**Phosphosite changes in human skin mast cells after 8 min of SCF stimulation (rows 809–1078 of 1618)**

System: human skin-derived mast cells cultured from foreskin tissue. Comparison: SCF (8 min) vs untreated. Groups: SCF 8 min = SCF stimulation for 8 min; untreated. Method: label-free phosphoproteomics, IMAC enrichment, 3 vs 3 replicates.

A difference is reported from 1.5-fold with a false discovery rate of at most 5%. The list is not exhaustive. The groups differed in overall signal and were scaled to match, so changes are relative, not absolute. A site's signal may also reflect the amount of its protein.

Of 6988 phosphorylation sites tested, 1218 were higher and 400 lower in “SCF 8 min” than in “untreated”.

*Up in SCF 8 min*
Adaptin ear-binding coat-associated protein 2 (NECAP2 T182) [Q9NVZ3]: 4.1x; Neuroblast differentiation-associated protein AHNAK (AHNAK S570) [Q09666]: 4.1x; Heterogeneous nuclear ribonucleoprotein K (HNRNPK S116) [P61978]: 4x; DmX-like protein 1 (DMXL1 S1908) [Q9Y485]: 4x; Thyroid hormone receptor-associated protein 3 (THRAP3 S575) [Q9Y2W1]: 4x; C-Jun-amino-terminal kinase-interacting protein 4 (SPAG9 T217) [O60271]: 4x; Dedicator of cytokinesis protein 5 (DOCK5 S1834) [Q9H7D0]: 4x; BRISC complex subunit Abraxas 2 (ABRAXAS2 S280) [Q15018]: 4x; Unconventional myosin-IXb (MYO9B S1253) [Q13459]: 4x; Mitochondrial calcium uniporter regulator 1 (MCUR1 S95) [Q96AQ8]: 4x; Probable E3 ubiquitin-protein ligase IRF2BPL (IRF2BPL S69) [Q9H1B7]: 4x; Chromosome alignment-maintaining phosphoprotein 1 (CHAMP1 S382) [Q96JM3]: 3.9x; Histone-lysine N-methyltransferase 2D (KMT2D S2274) [O14686]: 3.9x; Dol-P-Man:Man(5)GlcNAc(2)-PP-Dol alpha-1,3-mannosyltransferase (ALG3 S13) [Q92685]: 3.9x; HMG domain-containing protein 4 (HMGXB4 S497) [Q9UGU5]: 3.9x; Protein scribble homolog (SCRIB S1394) [A0A0G2JMS7]: 3.9x; Putative EP400-like protein (EP400P1/EP400 S304) [Q6ZTU2]: 3.9x; Apoptotic chromatin condensation inducer in the nucleus (ACIN1 S710) [Q9UKV3]: 3.9x; RalBP1-associated Eps domain-containing protein 1 (REPS1 S709) [Q96D71]: 3.9x; Protein PRRC2A (PRRC2A S1219) [P48634]: 3.9x; Chromodomain-helicase-DNA-binding protein 2 (CHD2 S1364 and/or S1365) [O14647]: 3.8x; Synergin gamma (SYNRG S752) [Q9UMZ2]: 3.8x; Regulation of nuclear pre-mRNA domain-containing protein 2 (RPRD2 S614) [Q5VT52]: 3.8x; RAB6A-GEF complex partner protein 1 (RIC1 S1037) [Q4ADV7]: 3.8x.
Mast/stem cell growth factor receptor Kit (KIT S965) [P10721]: 3.8x; Neurogenic locus notch homolog protein 2 (NOTCH2 S1778) [Q04721]: 3.8x; Actin-binding protein WASF2 (WASF2 S293) [Q9Y6W5]: 3.8x; N(6)-adenosine-methyltransferase catalytic subunit METTL3 (METTL3 S43) [Q86U44]: 3.8x; Germinal center-associated signaling and motility-like protein (GCSAML S122) [Q5JQS6]: 3.8x; Signal-induced proliferation-associated 1-like protein 1 (SIPA1L1 S288) [O43166]: 3.8x; Golgi-specific brefeldin A-resistance guanine nucleotide exchange factor 1 (GBF1 S1774) [Q92538]: 3.8x; Eukaryotic translation initiation factor 4B (EIF4B S445) [P23588]: 3.8x; EH domain-binding protein 1-like protein 1 (EHBP1L1 S310) [Q8N3D4]: 3.7x; Polyhomeotic-like protein 3 (PHC3 S801) [E7EX82]: 3.7x; Protein capicua homolog (CIC S1340) [Q96RK0]: 3.7x; Nuclear-interacting partner of ALK (ZC3HC1 S354) [Q86WB0]: 3.7x; Apoptotic chromatin condensation inducer in the nucleus (ACIN1 S863) [Q9UKV3]: 3.7x; Microtubule-associated protein RP/EB family member 1 (MAPRE1 S155) [Q15691]: 3.7x; Pleckstrin homology domain-containing family A member 2 (PLEKHA2 S194) [Q9HB19]: 3.7x; Synaptosomal-associated protein 23 (SNAP23 S161) [O00161]: 3.7x; SAM and SH3 domain-containing protein 3 (SASH3 S42) [O75995]: 3.7x; Drebrin-like protein (DBNL S269) [Q9UJU6]: 3.7x; Melanophilin (MLPH S337) [Q9BV36]: 3.7x; Stathmin (STMN1 S63) [P16949]: 3.6x; SH3 domain-binding protein 2 (SH3BP2 S416) [P78314]: 3.6x; Serine/arginine repetitive matrix protein 2 (SRRM2 S1441) [Q9UQ35]: 3.6x; SAM and SH3 domain-containing protein 3 (SASH3 S349) [O75995]: 3.6x; SURP and G-patch domain-containing protein 2 (SUGP2 S315) [Q8IX01]: 3.6x.
Serine/threonine-protein kinase ULK1 (ULK1 S623) [O75385]: 3.6x; Interferon regulatory factor 2-binding protein 2 (IRF2BP2 S240) [Q7Z5L9]: 3.6x; Protein Niban 1 (NIBAN1 S602) [Q9BZQ8]: 3.6x; Ubiquitin-like modifier-activating enzyme 6 (UBA6 S36) [A0AVT1]: 3.6x; Inositol polyphosphate phosphatase like 1 (INPPL1 S1003) [O15357]: 3.5x; General transcription factor II-I (GTF2I S210) [P78347]: 3.5x; A-kinase anchor protein 13 (AKAP13 S2398) [Q12802]: 3.5x; Nuclear pore complex protein Nup98-Nup96 (NUP98 S623) [P52948]: 3.5x; Myosin phosphatase Rho-interacting protein (MPRIP S365) [Q6WCQ1]: 3.5x; RNA-binding protein 33 (RBM33 S849) [Q96EV2]: 3.5x; Synaptotagmin-like protein 2 (SYTL2 S278) [Q9HCH5]: 3.5x; Bridging integrator 2 (BIN2 S433) [A0A0A0MT10]: 3.5x; Leukotriene B4 receptor 1 (LTB4R S337) [Q15722]: 3.5x; Protein SCAF11 (SCAF11 S1169) [Q99590]: 3.4x; Band 4.1-like protein 1 (EPB41L1 S441) [Q9H4G0]: 3.4x; Protein scribble homolog (SCRIB S1367) [A0A0G2JMS7]: 3.4x; Enhancer of mRNA-decapping protein 4 (EDC4 S780) [Q6P2E9]: 3.4x; Peroxiredoxin-6 (PRDX6 T177) [P30041]: 3.4x; Host cell factor 1 (HCFC1 S598) [P51610]: 3.4x; E3 ubiquitin-protein ligase MYCBP2 (MYCBP2 S3505) [O75592]: 3.4x; Terminal uridylyltransferase 4 (ZCCHC11 S156) [E9PKY2]: 3.4x; Leucine-rich repeat and calponin homology domain-containing protein 4 (LRCH4 S521) [O75427]: 3.4x; Solute carrier family 2, facilitated glucose transporter member 6 (SLC2A6 S23) [Q9UGQ3]: 3.4x; LIM domain-containing protein 1 (LIMD1 S277) [Q9UGP4]: 3.4x.
Exocyst complex component 4 (EXOC4 S32) [Q96A65]: 3.4x; HMG box transcription factor BBX (BBX S159) [Q8WY36]: 3.4x; Rho guanine nucleotide exchange factor TIAM1 (TIAM1 S1437) [Q13009]: 3.4x; Myristoylated alanine-rich C-kinase substrate (MARCKS S118) [P29966]: 3.3x; Programmed cell death protein 4 (PDCD4 S313) [Q53EL6]: 3.3x; Histidine decarboxylase (HDC S586) [P19113]: 3.3x; SAM domain-containing protein SAMSN-1 (SAMSN1 S90) [Q9NSI8]: 3.3x; RAS guanyl-releasing protein 2 (RASGRP2 S576) [Q7LDG7]: 3.3x; Prelamin-A/C (LMNA S414) [P02545]: 3.3x; Splicing factor U2AF 65 kDa subunit (U2AF2 T133) [P26368]: 3.3x; Nuclear factor of activated T-cells, cytoplasmic 2 (NFATC2 S737) [Q13469]: 3.3x; Signal transducer and activator of transcription 3 (STAT3 S727) [P40763]: 3.3x; Protein PAT1 homolog 1 (PATL1 T194) [Q86TB9]: 3.3x; Rap guanine nucleotide exchange factor 2 (RAPGEF2 S960) [Q9Y4G8]: 3.3x; Unconventional prefoldin RPB5 interactor 1 (URI1 T492) [O94763]: 3.3x; Apolipoprotein B receptor (APOBR S973) [A0A4V7I447]: 3.2x; Tetratricopeptide repeat protein 28 (TTC28 S2104 and/or S2108) [Q96AY4]: 3.2x; Serine/threonine-protein phosphatase 6 regulatory subunit 1 (PPP6R1 S877) [Q9UPN7]: 3.2x.

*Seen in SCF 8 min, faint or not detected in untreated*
Ankycorbin (RAI14 S300) [Q9P0K7]: 3/3 replicates; Dynamin-binding protein (DNMBP S387) [Q6XZF7]: 3/3 replicates; Transcriptional repressor p66-beta (GATAD2B S338) [Q8WXI9]: 3/3 replicates; E3 ubiquitin-protein ligase MIB2 (MIB2 S144) [Q96AX9]: 3/3 replicates; Probable ATP-dependent RNA helicase DDX10 (DDX10 S831) [Q13206]: 3/3 replicates; B-cell receptor CD22 (CD22 S729) [P20273]: 3/3 replicates; Smad nuclear-interacting protein 1 (SNIP1 S54) [Q8TAD8]: 3/3 replicates; Transcription elongation factor A protein 1 (TCEA1 S81) [A0A1W2PPZ5]: 3/3 replicates; Protein MEF2BNB (MEF2BNB S68) [K7ENY0]: 3/3 replicates; CTD small phosphatase-like protein 2 (CTDSPL2 S28) [Q05D32]: 3/3 replicates; Golgi-specific brefeldin A-resistance guanine nucleotide exchange factor 1 (GBF1 S600 and/or T602) [Q92538]: 3/3 replicates; Mast/stem cell growth factor receptor Kit (KIT S966) [P10721]: 3/3 replicates; Histone deacetylase 1 (HDAC1 S409) [Q13547]: 3/3 replicates; Insulin receptor substrate 2 (IRS2 S1174) [Q9Y4H2]: 3/3 replicates; Zinc finger protein 652 (ZNF652 S88) [Q9Y2D9]: 3/3 replicates; Interferon gamma receptor 1 (IFNGR1 S327) [P15260]: 3/3 replicates; Transcription initiation factor TFIID subunit 9 (TAF9 S149) [Q16594]: 3/3 replicates; SWI/SNF complex subunit SMARCC1 (SMARCC1 S357) [Q92922]: 3/3 replicates; Protein AHNAK2 (AHNAK2 S4894) [Q8IVF2]: 3/3 replicates; pre-mRNA 3' end processing protein WDR33 (WDR33 S1219) [Q9C0J8]: 3/3 replicates; Oxidation resistance protein 1 (OXR1 S202) [Q8N573]: 3/3 replicates; Sister chromatid cohesion protein PDS5 homolog A (PDS5A S1186) [Q29RF7]: 3/3 replicates; Inositol-trisphosphate 3-kinase B (ITPKB S204) [P27987]: 3/3 replicates; Interleukin-10 receptor subunit beta (IL10RB S261) [Q08334]: 3/3 replicates; Protein PML (PML S512) [P29590]: 3/3 replicates; Hyccin 2 (HYCC2 S508) [Q8IXS8]: 3/3 replicates; Ribosomal protein S6 kinase alpha-3 (RPS6KA3 T365) [P51812]: 3/3 replicates; Small subunit processome component 20 homolog (UTP20 S2601) [O75691]: 3/3 replicates.
Rap1 GTPase-activating protein 2 (RAP1GAP2 T49) [Q684P5]: 3/3 replicates; Semaphorin-4D (SEMA4D S798) [Q92854]: 3/3 replicates; Methyl-CpG-binding protein 2 (MECP2 S313) [P51608]: 3/3 replicates; TBC1 domain family member 15 (TBC1D15 S70) [Q8TC07]: 3/3 replicates; Heat shock protein HSP 90-alpha (HSP90AA1 S252) [P07900]: 3/3 replicates; Serine/arginine repetitive matrix protein 1 (SRRM1 S717) [Q8IYB3]: 3/3 replicates; Splicing factor 3B subunit 2 (SF3B2 S343) [Q13435]: 3/3 replicates; Zinc finger protein Rlf (RLF S41) [Q13129]: 3/3 replicates; Bcl2-associated agonist of cell death (BAD S99) [Q92934]: 3/3 replicates; Rho GTPase-activating protein 9 (ARHGAP9 S500) [Q9BRR9]: 3/3 replicates; Dedicator of cytokinesis protein 7 (DOCK7 S896) [Q96N67]: 3/3 replicates; Lysine-specific demethylase 3A (KDM3A S264) [Q9Y4C1]: 3/3 replicates; Microtubule-associated serine/threonine-protein kinase 4 (MAST4 S1779) [O15021]: 3/3 replicates; A-kinase anchor protein 6 (AKAP6 S204 and/or T208) [Q13023]: 3/3 replicates; Protein NDRG3 (NDRG3 S331) [Q9UGV2]: 3/3 replicates; Raftlin (RFTN1 S450) [Q14699]: 3/3 replicates; Transcription activator BRG1 (SMARCA4 S1417) [P51532]: 3/3 replicates; Stromal interaction molecule 2 (STIM2 S700) [Q9P246]: 3/3 replicates; AF4/FMR2 family member 1 (AFF1 S206) [P51825]: 3/3 replicates; Opioid growth factor receptor (OGFR S525) [Q9NZT2]: 3/3 replicates; Ribosomal RNA processing protein 1 homolog B (RRP1B S736) [Q14684]: 3/3 replicates; Structural maintenance of chromosomes protein 5 (SMC5 S35) [Q8IY18]: 3/3 replicates; GRB2-associated-binding protein 2 (GAB2 S425) [Q9UQC2]: 3/3 replicates; Son of sevenless homolog 1 (SOS1 S1137) [Q07889]: 3/3 replicates; Interleukin-1 receptor-associated kinase 1 (IRAK1 S131) [P51617]: 3/3 replicates; Target of rapamycin complex 2 subunit MAPKAP1 (MAPKAP1 S319) [Q9BPZ7]: 3/3 replicates; AT-rich interactive domain-containing protein 1B (ARID1B S585) [Q8NFD5]: 3/3 replicates; Brefeldin A-inhibited guanine nucleotide-exchange protein 1 (ARFGEF1 S1555) [Q9Y6D6]: 3/3 replicates.
RNA polymerase-associated protein RTF1 homolog (RTF1 S697) [Q92541]: 3/3 replicates; DNA fragmentation factor subunit alpha (DFFA S110) [O00273]: 3/3 replicates; Protein phosphatase 1 regulatory subunit 12C (PPP1R12C S407) [Q9BZL4]: 3/3 replicates; Protein phosphatase Slingshot homolog 1 (SSH1 S897) [Q8WYL5]: 3/3 replicates; Upstream stimulatory factor 2 (USF2 S155) [Q15853]: 3/3 replicates; SH3 and PX domain-containing protein 2A (SH3PXD2A S474) [H0Y507]: 3/3 replicates; Transcriptional regulator ATRX (ATRX S703) [P46100]: 3/3 replicates; Protein ELYS (AHCTF1 S1232) [Q8WYP5]: 3/3 replicates; Pleckstrin homology domain-containing family G member 3 (PLEKHG3 S1081) [A1L390]: 3/3 replicates; Coiled-coil domain-containing protein 9 (CCDC9 T389) [Q9Y3X0]: 3/3 replicates; Protein PEAK3 (PEAK3 S47) [Q6ZS72]: 3/3 replicates; Zyxin (ZYX S143) [Q15942]: 3/3 replicates; Mid1-interacting protein 1 (MID1IP1 T67) [Q9NPA3]: 3/3 replicates; Transcription initiation factor TFIID subunit 6 (TAF6 S532) [P49848]: 3/3 replicates; Protein capicua homolog (CIC S456) [Q96RK0]: 3/3 replicates; Dedicator of cytokinesis protein 7 (DOCK7 S898) [Q96N67]: 3/3 replicates; Dystrophin (DMD S291) [P11532]: 3/3 replicates; Coiled-coil domain-containing protein 6 (CCDC6 S325) [Q16204]: 3/3 replicates; Rho GTPase-activating protein 30 (ARHGAP30 S1048) [Q7Z6I6]: 3/3 replicates; Serine/arginine-rich splicing factor 5 (SRSF5 S248) [Q13243]: 3/3 replicates; SLAIN motif-containing protein 2 (SLAIN2 S88) [Q9P270]: 3/3 replicates; Rab effector MyRIP (MYRIP S534) [Q8NFW9]: 3/3 replicates; Cdc42 effector protein 4 (CDC42EP4 S174) [Q9H3Q1]: 3/3 replicates; Pro-interleukin-16 (IL16 S946) [Q14005]: 3/3 replicates; Serine/threonine-protein kinase Nek4 (NEK4 S661) [P51957]: 3/3 replicates; 26S proteasome regulatory subunit 6A (PSMC3 S9) [P17980]: 3/3 replicates; von Willebrand factor A domain-containing protein 5A (VWA5A S294) [O00534]: 3/3 replicates; Nucleoporin NUP35 (NUP35 S66) [Q8NFH5]: 3/3 replicates.
Focal adhesion kinase 1 (PTK2 S910) [Q05397]: 3/3 replicates; DENN domain-containing protein 4C (DENND4C S909) [Q5VZ89]: 3/3 replicates; Leupaxin (LPXN S81) [O60711]: 3/3 replicates; Leucine-rich repeat-containing protein 41 (LRRC41 S326 and/or T327) [Q15345]: 3/3 replicates; Membrane-bound acylglycerophosphatidylinositol O-acyltransferase MBOAT7 (MBOAT7 S463) [Q96N66]: 3/3 replicates; Protein TANC1 (TANC1 S313) [Q9C0D5]: 3/3 replicates.

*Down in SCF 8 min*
Rho GTPase-activating protein 6 (ARHGAP6 S754) [O43182]: 1.9x; Trafficking protein particle complex subunit 14 (C7orf43 S248) [B3KNS5]: 1.9x; Zinc finger protein 407 (ZNF407 S1262) [Q9C0G0]: 1.9x; Kinase suppressor of ras 1 (KSR1 T270) [Q8IVT5]: 1.9x; Mas-related G-protein coupled receptor member X2 (MRGPRX2 T321) [Q96LB1]: 1.9x; Lamin-B1 (LMNB1/LMNB2 S393) [P20700]: 1.9x; Nuclear receptor coactivator 7 (NCOA7 S384) [Q8NI08]: 1.9x; Deubiquitinating protein VCPIP1 (VCPIP1 S747) [Q96JH7]: 1.9x; A-kinase anchor protein 5 (AKAP5 S178) [P24588]: 1.9x; Cdc42 effector protein 4 (CDC42EP4 S64) [Q9H3Q1]: 1.9x; Nuclear protein MDM1 (MDM1 S648) [Q8TC05]: 1.9x; MHC class II regulatory factor RFX1 (RFX1 S159) [P22670]: 1.9x; Brefeldin A-inhibited guanine nucleotide-exchange protein 1 (ARFGEF1 S1569) [Q9Y6D6]: 1.9x; UAP56-interacting factor (FYTTD1 S23) [Q96QD9]: 1.9x; Cytoplasmic dynein 1 light intermediate chain 1 (DYNC1LI1 S421) [Q9Y6G9]: 1.9x; Ras-related protein Rab-44 (RAB44 S115) [Q7Z6P3]: 1.9x.
Msx2-interacting protein (SPEN S2126) [Q96T58]: 1.9x; 17S U2 SnRNP complex component HTATSF1 (HTATSF1 S714) [O43719]: 1.9x; Dedicator of cytokinesis protein 10 (DOCK10 T1440) [Q96BY6]: 1.9x; LIM domain and actin-binding protein 1 (LIMA1 S609) [Q9UHB6]: 1.9x; Stromal interaction molecule 1 (STIM1 S512) [Q13586]: 1.9x; Diacylglycerol kinase theta (DGKQ S26) [P52824]: 1.9x; Ribonuclease P protein subunit p38 (RPP38 S12) [P78345]: 1.9x; Translocon-associated protein subunit alpha (SSR1 S268) [P43307]: 1.9x; Palmitoyltransferase ZDHHC8 (ZDHHC8 S526) [Q9ULC8]: 1.9x; Transcription factor ETV6 (ETV6 S271) [P41212]: 1.9x; Brain acid soluble protein 1 (BASP1 T31) [P80723]: 1.9x; Polycomb group RING finger protein 1 (PCGF1 S3) [Q9BSM1]: 1.9x; DNA-dependent protein kinase catalytic subunit (PRKDC S2612) [P78527]: 1.9x; E3 ubiquitin/ISG15 ligase TRIM25 (TRIM25 S435) [Q14258]: 1.8x; Intersectin-1 (ITSN1 S904) [Q15811]: 1.8x; TBC1 domain family member 10B (TBC1D10B T148) [Q4KMP7]: 1.8x.
Protein SMG9 (SMG9 S53) [Q9H0W8]: 1.8x; Tyrosine-protein kinase ABL1 (ABL1 S569) [P00519]: 1.8x; CD44 antigen (CD44 T720) [P16070]: 1.8x; Ankyrin repeat and zinc finger domain-containing protein 1 (ANKZF1 T607) [Q9H8Y5]: 1.8x; Nipped-B-like protein (NIPBL S280) [Q6KC79]: 1.8x; Pre-mRNA-processing factor 40 homolog A (PRPF40A S885) [O75400]: 1.8x; Zinc finger protein 521 (ZNF521 S605) [Q96K83]: 1.8x; P-selectin glycoprotein ligand 1 (SELPLG T393) [Q14242]: 1.8x; Spectrin alpha chain, non-erythrocytic 1 (SPTAN1 S1217) [Q13813]: 1.8x; Transmembrane protein 201 (TMEM201 S441) [Q5SNT2]: 1.8x; Ras GTPase-activating-like protein IQGAP2 (IQGAP2 S509) [Q13576]: 1.8x; Interferon regulatory factor 2-binding protein 2 (IRF2BP2 S175) [Q7Z5L9]: 1.8x; Cyclic AMP-responsive element-binding protein 1 (CREB1 S128) [P16220]: 1.8x; Inactive tyrosine-protein kinase PEAK1 (PEAK1 S1036) [Q9H792]: 1.8x; Tight junction-associated protein 1 (TJAP1 S320) [Q5JTD0]: 1.8x; Zinc finger protein 318 (ZNF318 S2101) [Q5VUA4]: 1.8x.
Calcium-regulated heat-stable protein 1 (CARHSP1 S32) [Q9Y2V2]: 1.8x; Tektin-5 (TEKT5 S113 and/or T116 and/or S119) [Q96M29]: 1.8x; CAP-Gly domain-containing linker protein 1 (CLIP1 S147) [P30622]: 1.8x; Dynein assembly factor with WDR repeat domains 1 (DAW1 S78 and/or T81 and/or Y83) [Q8N136]: 1.8x; PH and SEC7 domain-containing protein 4 (PSD4 S143) [Q8NDX1]: 1.8x; Palmitoyltransferase ZDHHC5 (ZDHHC5 S554) [Q9C0B5]: 1.8x; Neurobeachin (NBEA S1321) [Q8NFP9]: 1.8x; Phosphatidylinositol 4-kinase type 2-alpha (PI4K2A S47) [Q9BTU6]: 1.7x; Protein phosphatase 1 regulatory subunit 3D (PPP1R3D S74) [O95685]: 1.7x; E3 ubiquitin-protein ligase UBR4 (UBR4 S2719) [Q5T4S7]: 1.7x; Phospholipid transfer protein C2CD2L (C2CD2L S660) [O14523]: 1.7x; Dedicator of cytokinesis protein 11 (DOCK11 T1352) [Q5JSL3]: 1.7x; F-BAR domain only protein 2 (FCHO2 S403) [Q0JRZ9]: 1.7x; Male-specific lethal 3 homolog (MSL3 S400) [Q8N5Y2]: 1.7x; Serine/threonine-protein kinase A-Raf (ARAF S257) [P10398]: 1.7x; Protein FAM83H (FAM83H S523) [Q6ZRV2]: 1.7x.
Forkhead box protein K1 (FOXK1 T436) [P85037]: 1.7x; FERM domain-containing protein 4B (FRMD4B S778) [Q9Y2L6]: 1.7x; Signal recognition particle 19 kDa protein (SRP19 S135) [P09132]: 1.7x; Neurobeachin-like protein 2 (NBEAL2 S1301) [Q6ZNJ1]: 1.7x; Vimentin (VIM S430) [P08670]: 1.7x; Transcriptional regulator ATRX (ATRX S594) [P46100]: 1.7x; Major vault protein (MVP S445) [Q14764]: 1.7x; Neuroblast differentiation-associated protein AHNAK (AHNAK T490) [Q09666]: 1.7x; Sequestosome-1 (SQSTM1 T269) [Q13501]: 1.7x; Synaptotagmin-like protein 2 (SYTL2 S316) [Q9HCH5]: 1.7x; Eukaryotic translation initiation factor 3 subunit K (EIF3K T28) [Q9UBQ5]: 1.7x; Hepatoma-derived growth factor-related protein 2 (HDGFL2 S671) [Q7Z4V5]: 1.7x; Rho guanine nucleotide exchange factor 2 (ARHGEF2 S174) [Q92974]: 1.7x; RNA demethylase ALKBH5 (ALKBH5 S384) [Q6P6C2]: 1.7x; Tyrosine-protein kinase BAZ1B (BAZ1B S1468) [Q9UIG0]: 1.7x; Ribosome-binding protein 1 (RRBP1 T275) [Q9P2E9]: 1.7x.
FERM domain-containing protein 4A (FRMD4A S800) [Q9P2Q2]: 1.7x; Kinesin-like protein KIF13B (KIF13B S1381) [Q9NQT8]: 1.7x; Rho GTPase-activating protein 6 (ARHGAP6 S772) [O43182]: 1.7x; Optineurin (OPTN S177) [Q96CV9]: 1.6x; BUD13 homolog (BUD13 T135) [Q9BRD0]: 1.6x; Band 4.1-like protein 1 (EPB41L1 T686) [Q9H4G0]: 1.6x; Large proline-rich protein BAG6 (BAT3 S967) [A0A024RCR6]: 1.6x; G-protein-signaling modulator 3 (GPSM3 S35) [Q9Y4H4]: 1.6x; Protein LYRIC (MTDH S568) [Q86UE4]: 1.6x; Far upstream element-binding protein 2 (KHSRP S274) [Q92945]: 1.6x.